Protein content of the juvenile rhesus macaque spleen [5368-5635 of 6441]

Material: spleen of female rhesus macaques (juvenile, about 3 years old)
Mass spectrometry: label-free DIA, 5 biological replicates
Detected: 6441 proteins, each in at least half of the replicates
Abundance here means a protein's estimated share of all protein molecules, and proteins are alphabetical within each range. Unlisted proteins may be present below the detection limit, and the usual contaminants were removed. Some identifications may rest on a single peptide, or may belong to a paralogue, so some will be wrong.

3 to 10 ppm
A0A0H4LFQ9, Immunglobulin light chain variable region
A0A1D5Q3M8
A0A1D5Q3U6
A0A1D5Q3Z4
A0A1D5Q460
A0A1D5Q4Q2
A0A1D5Q7L2
A0A1D5Q7N4
A0A1D5Q8Q4
A0A1D5QB62
A0A1D5QBR8
A0A1D5QF62
A0A1D5QHL8
A0A1D5QIQ3
A0A1D5QIR0
A0A1D5QK53
A0A1D5QLZ6
A0A1D5QNT4
A0A1D5QPK3
A0A1D5QU02
A0A1D5QV07
A0A1D5R3D0
A0A1D5R644
A0A1D5R789
A0A1D5R889
A0A1D5RD66
A0A1D5RFM4
A0A1D5RGV1
ABCD3, ATP-binding cassette sub-family D member 3 [A0A1D5QNR9]
ABCF2, ATP binding cassette subfamily F member 2 [F7H1X2]
ACBD6, Acyl-CoA-binding domain-containing protein 6 [A0A1D5QZY3]
ADAP1, ArfGAP with dual PH domains 1 [F7HLF3]
AGAP3, ArfGAP with GTPase domain, ankyrin repeat and PH domain 3 [A0A1D5QGG8]
AGTRAP, Angiotensin II receptor associated protein [A0A1D5REK8]
AHCYL2, Adenosylhomocysteinase like 2 [F7H6W0]
AKAP13, A-kinase anchor protein 13 [F6WPW9]
ALDH1A3, Aldehyde dehydrogenase 1 family member A3 [F7H3Z0]
ALG9, Mannosyltransferase [F6QIQ1]
AMPD3, AMP deaminase [A0A1D5Q0J6]
ANAPC7, Anaphase-promoting complex subunit 7 [G7N5G4]
AP4M1, Adaptor related protein complex 4 subunit mu 1 [F6YHH7]
APOBEC3H, DNA dC->dU-editing enzyme APOBEC-3H [Q19Q52]
ARHGAP31, Rho GTPase activating protein 31 [F7H049]
ARHGAP6, Rho GTPase activating protein 6 [F7H5F6]
ARL5A, ADP ribosylation factor like GTPase 5A [H9YX71]
ATG4B, Cysteine protease [H9FN11]
ATP4A, Sodium/potassium-transporting ATPase subunit alpha [A0A1D5QS90]
B3GAT3, Galactosylgalactosylxylosylprotein 3-beta-glucuronosyltransferase [G7NCT7]
BCL2L1, Bcl-2-like protein 1 [F6UKR4]
C1H1orf35, Chromosome 1 C1orf35 homolog [F7GI10]
CCNY, Cyclin Y [F7HHK7]
CD6, T-cell differentiation antigen CD6 [A0A1D5R1B0]
CDC27, Cell division cycle protein 27 homolog [A0A1D5RA01]
CDK4, Cyclin-dependent kinase 4 [A0A1D5QJW2]
CDK6, cyclin-dependent kinase [F7E5V8]
CIAO2B, Cytosolic iron-sulfur assembly component 2B [F7GLS5]
CMPK2, UMP-CMP kinase 2, mitochondrial [F6XW15]
CNTN1, Contactin-1 [F7H8M8]
CPSF4, Cleavage and polyadenylation specificity factor subunit 4 [F7BI49]
CWF19L2, CWF19-like protein 2 [F6RX90]
DAAM2, Dishevelled associated activator of morphosis 2 [F6QKB4]
DENND1A, DENN domain containing 1A [A0A1D5R2I8]
DHCR24, Delta(24)-sterol reductase [F7ECX2]
DHRS11, Dehydrogenase/reductase SDR family member 11 [F6Y1E5]
DHX29, ATP-dependent RNA helicase DHX29 [F7D9X5]
ECSIT, Evolutionarily conserved signaling intermediate in Toll pathway, mitochondrial [F7BSY7]
EDNRA, Endothelin-1 receptor [F7HSF3]
EGK_00168, Polynucleotide 5'-hydroxyl-kinase NOL9 [G7MGK0]
EGK_00434, Sodium/hydrogen exchanger [G7MHX9]
EGK_01111, Round spermatid basic protein 1 [G7MIJ0]
EGK_05023, EARP and GARP complex-interacting protein 1 [G7NB79]
EGK_05604, Large ribosomal subunit protein uL30m [G7NAR3]
EGK_06850, Guanylate cyclase soluble subunit alpha-2 [G7NBS9]
EGK_08023, Sedoheptulokinase [G7NHV6]
EGK_10094, Ferredoxin-2, mitochondrial [G7NKZ8]
EGK_10690, Ly6/PLAUR domain-containing protein 3 [G7NM76]
EGK_12924, Probable RNA polymerase II nuclear localization protein SLC7A6OS [F6WX77]
EGK_13191, 1-acyl-sn-glycerol-3-phosphate acyltransferase gamma [G7MMI0]
EGK_13609, LIM domain kinase 1 [G7MP11]
EGK_13859, Protein FAM126A [G7MLP4]
EGK_13950, ELK domain-containing protein [G7MLX1]
EGK_14033, E3 ubiquitin-protein ligase Hakai [G7MM40]
EGK_14438, Phenylalanine--tRNA ligase, mitochondrial [G7MQH9]
EGK_15377, Nuclear receptor coactivator 7 [G7MQF8]
EGK_16567, Microtubule-associated protein 1B [G7MU92]
EGK_18355, Papilin [G7MYL5]
EGK_18416, GOLD domain-containing protein [G7MYW5]
EGK_18609, Uridine diphosphate glucose pyrophosphatase NUDT14 [F6RM61]
EHMT1, [histone H3]-lysine(9) N-methyltransferase [A0A1D5R4M1]
ELF2, E74 like ETS transcription factor 2 [F7ATZ3]
ENKD1, Glucose-fructose oxidoreductase domain-containing protein 2 [F6RMP8]
ERLEC1, Endoplasmic reticulum lectin [F6ZY27]
F6QCX2
F6SNN4, dihydrofolate reductase
F6WW12
F6YPM4
F6Z321
F7BR59
F7ED82
F7EX02
F7H436
F7HAV2
F7HRV7
FCSK, L-fucose kinase [F7EJR2]
FMNL2, Formin like 2 [F7GRV9]
FSTL1, Follistatin-related protein 1 [A0A1D5Q5V4]
FUT8, Alpha-(1,6)-fucosyltransferase [F7BVV0]
g6g-ly6g6d, G6F-LY6G6D fusion protein [A0A1L6Z9Z7]
GATC, Glutamyl-tRNA(Gln) amidotransferase subunit C, mitochondrial [G7N5Y7]
GDAP1, Ganglioside-induced differentiation-associated protein 1 [F6X699]
GDPGP1, GDP-D-glucose phosphorylase 1 [F7FPR4]
GOLPH3L, Golgi phosphoprotein 3-like [F7B4L7]
GOLT1B, Golgi transport 1B [A0A1D5R1M2]
GPN1, GPN-loop GTPase [A0A1D5R4K8]
GPR89A, G protein-coupled receptor 89A [F7D013]
HACE1, E3 ubiquitin-protein ligase HACE1 [F7GTN4]
HEXIM1, HEXIM P-TEFb complex subunit 1 [F7BGX2]
HINT3, Adenosine 5'-monophosphoramidase HINT3 [A0A1D5QWF7]
HPGD, 15-hydroxyprostaglandin dehydrogenase [NAD(+)] [F6U1R8]
IFRD2, Interferon-related developmental regulator 2 [F7GI34]
IGF2BP2, Insulin-like growth factor 2 mRNA-binding protein 2 [F7F9A6]
IGSF8, Immunoglobulin superfamily member 8 [F6V1H3]
INTS11, Integrator complex subunit 11 [F6RDB0]
IPO11, Importin-11 [F6VU09]
IRF5, Interferon regulatory factor 5 [F6X265]
ITPRIP, Inositol 1,4,5-trisphosphate receptor-interacting protein [G7N133]
KLF13, KLF transcription factor 13 [H9YV78]
LBP, Lipopolysaccharide-binding protein [F6T094]
LEPROT, Leptin receptor gene-related protein [A0A1D5QKZ6]
LLGL1, LLGL scribble cell polarity complex component 1 [F6WBS1]
LOC100425060, Single Ig IL-1-related receptor [F7H1S7]
LOC714514, Complement C3 [A0A1D5QCC0]
LPGAT1, Lysophosphatidylglycerol acyltransferase 1 [F7D1M7]
LSM14B, LSM family member 14B [F7CDK2]
MALT1, Paracaspase [F7D797]
MASP2, Mannan-binding lectin serine protease 2 [F6SW75]
MBLAC1, Metallo-beta-lactamase domain-containing protein 1 [G7MNT5]
MBLAC2, Acyl-coenzyme A thioesterase MBLAC2 [H9YVK9]
MCOLN1, Mucolipin TRP cation channel 1 [F6W742]
MED1, Mediator of RNA polymerase II transcription subunit 1 [F7E5Q9]
MGARP, Mitochondria localized glutamic acid rich protein [F7HQ57]
MORC3, MORC family CW-type zinc finger 3 [F7GD49]
MPG, DNA-3-methyladenine glycosylase [A0A1D5Q2M4]
MRPL24, Large ribosomal subunit protein uL24m [F7HPI2]
MTIF3, Translation initiation factor IF-3, mitochondrial [F7FGJ0]
MTO1, 5-taurinomethyluridine-[tRNA] synthase subunit MTO1, mitochondrial [A0A1D5RAJ4]
NAA25, N-alpha-acetyltransferase 25, NatB auxiliary subunit [F6QVJ9]
NADSYN1, Glutamine-dependent NAD(+) synthetase [F7B8T2]
NBAS, NBAS subunit of NRZ tethering complex [F7F4R5]
NEIL1, Endonuclease 8-like 1 [I2CTC1]
NFIB, Nuclear factor 1 [F6PST0]
NMD3, 60S ribosomal export protein NMD3 [G7MJD6]
NUDT12, NAD-capped RNA hydrolase NUDT12 [F7H9P5]
OTUD4, OTU domain-containing protein 4 [A0A1D5QKQ9]
OXSM, 3-oxoacyl-[acyl-carrier-protein] synthase, mitochondrial [F6W670]
PANK2, pantothenate kinase [F7FW50]
PIGK, GPI-anchor transamidase [F6V958]
PIGY, Protein preY, mitochondrial [G7MTD7]
PIP5K1C, Phosphatidylinositol-4-phosphate 5-kinase type 1 gamma [F6YGR3]
PITPNC1, Cytoplasmic phosphatidylinositol transfer protein 1 [H9FST2]
PLCL1, Phosphoinositide phospholipase C [H9ERR5]
PLD1, Phospholipase [F7FFF4]
PPHLN1, Periphilin 1 [A0A1D5QF20]
PREX2, Phosphatidylinositol 3,4,5-trisphosphate-dependent Rac exchanger 2 protein [F7FRZ7]
PRKD3, Serine/threonine-protein kinase [A0A1D5QG47]
PRMT3, Protein arginine N-methyltransferase 3 [H9EQS5]
PRPH, Vimentin [F7GW66]
PUM2, Pumilio RNA binding family member 2 [F7EJA6]
RAB31, RAB31, member RAS onco family [F6U587]
RANGRF, Ran guanine nucleotide release factor [F7FV40]
RASA1, Ras GTPase-activating protein 1 [A0A1D5QSU8]
RBM27, RNA-binding protein 27 [A0A1D5QID4]
RETREG3, Reticulophagy regulator family member 3 [A0A1D5R964]
RIOX2, Bifunctional lysine-specific demethylase and histidyl-hydroxylase [F7DPH7]
RIPK3, Receptor-interacting serine/threonine-protein kinase 3 [H9Z0A2]
RNF14, E3 ubiquitin-protein ligase RNF14 [F6ZID0]
RUSF1, RUS family member 1 [F6REH0]
S1PR4, Sphingosine 1-phosphate receptor 4 [F7HQU7]
SDAD1, Protein SDA1 [A0A1D5QRN9]
SETMAR, Histone-lysine N-methyltransferase SETMAR [F7DVN6]
SH3PXD2A, SH3 and PX domain-containing protein 2B [A0A1D5QSZ0]
SIRT5, NAD-dependent protein deacylase sirtuin-5, mitochondrial [G7MQR7]
SLC30A1, Uncharacterized protein [F6TFE8]
SLC35E1, Solute carrier family 35 member E1 [F7GVS2]
SLC44A1, Choline transporter-like protein [A0A1D5Q3K6]
SOS1, SOS Ras/Rac guanine nucleotide exchange factor 1 [F6SW16]
SPI1, Spi-1 proto-onco [A0A1D5Q7A2]
SRR, Serine racemase [F7DQ15]
STK3, Serine/threonine-protein kinase 3 [A0A1D5QD89]
STON2, Stonin-2 [F7H5J4]
STX6, Syntaxin 6 [A0A1D5QLN2]
STXBP5, Syntaxin-binding protein 5 [F7GIA1]
TANC1, Protein TANC1 isoform 1 [F7HQW1]
TASP1, Threonine aspartase 1 [F7H6R0]
TATDN1, Deoxyribonuclease TATDN1 [F6SCF5]
TBC1D9, TBC1 domain family member 9 [F6VNY0]
TGFBR2, TGF-beta receptor type-2 [F6Q193]
TGFBRAP1, Transforming growth factor beta receptor associated protein 1 [F7AVU5]
TMEM199, Transmembrane protein 199 [F7DGS1]
TMEM209, Transmembrane protein 209 [F6T8M1]
TRABD, TraB domain containing [F7C8C7]
TRIM14, RING-type E3 ubiquitin transferase [F7GJE0]
TSC1, TSC complex subunit 1 [F6Y6G0]
TTC39C, Tetratricopeptide repeat domain 39C [F6XMC4]
TYK2, Tyrosine-protein kinase [F7DRD4]
UNK, RING finger protein unkempt homolog [F7GKT1]
UXT, Protein UXT [F7A1Y5]
VPS37B, VPS37B subunit of ESCRT-I [A0A1D5QWC6]
WDHD1, WD repeat and HMG-box DNA-binding protein 1 [A0A1D5QW14]
WDR75, WD repeat-containing protein 75 [F7FX33]
ZEB2, Zinc finger E-box-binding homeobox 2 [A0A1D5RJU9]
ZFX, Zinc finger protein X-linked [A0A1D5QAI2]
ZNF687, Zinc finger protein 687 [F6Z211]
ZNF800, Zinc finger protein 800 [F6PLU8]
ZW10, Centromere/kinetochore protein zw10 homolog [F7GVG6]

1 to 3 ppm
A0A1D5QG54
A0A1D5QIF1
A0A1D5R1Z8
ARHGEF10, Rho guanine nucleotide exchange factor 10 [A0A1D5QDV6]
ATG7, Ubiquitin-like modifier-activating enzyme ATG7 [F7ESQ7]
ATP6V1G1, V-type proton ATPase subunit G [F6Z8T3]
ATP8A1, Phospholipid-transporting ATPase [H9EM46]
BECN1, Beclin-1 [A0A1D5R9M3]
C1R, Complement C1r subcomponent [H9FZ50]
CAPN7, Calpain-7 [H9ESM2]
CARD9, Caspase recruitment domain family member 9 [G7NF74]
CBX4, Chromobox 4 [F7FLH5]
CD5L, CD5 molecule like [F7FUB7]
CEP135, Centrosomal protein 135 [F6Y5G4]
DSE, Dermatan sulfate epimerase [A0A1D5QNX8]
DYM, Dymeclin [G7NKP5]
EGK_00225, Serine/threonine-protein kinase mTOR [G7MGU8]
EGK_01890, Sulfhydryl oxidase [G7MF59]
EGK_03623, Bax inhibitor 1 [G7N6X5]
EGK_05904, Large ribosomal subunit protein bL21m [G7NBU8]
EGK_12345, Telomere length regulation protein TEL2 homolog [G7NQS4]
EGK_12629, Exportin-6 [G7NQG0]
EGK_13570, Leucine-rich repeat and WD repeat-containing protein 1 [G7MNX9]
EGK_20005, Armadillo-like helical domain-containing protein [G7N0Z8]
EMILIN2, EMILIN-2 [F6UKQ5]
F6RYI5
F7GX69
FHIT, Bis(5'-adenosyl)-triphosphatase [F6TCB7]
GNA14, Guanine nucleotide-binding protein subunit alpha [F7AQR3]
GULP1, PTB domain-containing engulfment adapter protein 1 [H9F1J4]
HRAS, small monomeric GTPase [F7F5J9]
LOC100427524, Ficolin 2 [F7BQZ1]
LRSAM1, E3 ubiquitin-protein ligase LRSAM1 [F6TTT5]
MDM1, Nuclear protein MDM1 [A0A1D5Q951]
MED11, Mediator of RNA polymerase II transcription subunit 11 [F7CJM4]
MED23, Mediator of RNA polymerase II transcription subunit 23 [A0A1D5QPU4]
MIOS, GATOR2 complex protein MIOS [A0A1D5QIT7]
MRPL14, Large ribosomal subunit protein uL14m [F7B3S2]
MTMR12, Myotubularin-related protein 12 [F7HMK6]
MTX3, Metaxin [A0A1D5RFI6]
NELFCD, Negative elongation factor complex member C/D [A0A1D5RAZ2]
NOP14, NOP14 nucleolar protein [A0A1D5RL48]
NRP2, Neuropilin [F7G9L5]
PCIF1, mRNA (2'-O-methyladenosine-N(6)-)-methyltransferase [H9FYB1]
PPIP5K2, Inositol hexakisphosphate and diphosphoinositol-pentakisphosphate kinase [A0A1D5Q532]
PTPRJ, protein-tyrosine-phosphatase [H9F9B3]
QNG1, Queuosine 5'-phosphate N-glycosylase/hydrolase [F6WZW8]
SH3KBP1, SH3 domain containing kinase binding protein 1 [A0A1D5QGU8]
SLC29A3, Solute carrier family 29 member 3 [F7HSE2]
SNRK, SNF-related serine/threonine-protein kinase [H9ZAH2]
SPARCL1, SPARC-like protein 1 [F6R2E7]
SPAST, Spastin [H9FYV4]
XPC, p125 [A0A1D5Q7B2]